== Equus caballus ANK3 (Ankyrin 3) ==

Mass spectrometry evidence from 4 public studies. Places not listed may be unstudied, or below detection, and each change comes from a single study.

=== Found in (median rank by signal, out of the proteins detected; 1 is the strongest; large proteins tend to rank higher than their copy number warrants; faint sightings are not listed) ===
right ventricle; no. 290 of 4600 (1 study)
left ventricle; no. 570 of 3600 (2 studies, 230 to 900)
right atrium; no. 610 of 3900 (2 studies, 340 to 880)
left atrium; no. 970 of 3100 (3 studies, 310 to 1400)
deep digital flexor tendon; no. 2200 of 3900 (1 study)
common digital extensor tendon; no. 2600 of 3800 (1 study)
superficial digital flexor tendon; no. 3000 of 4600 (1 study)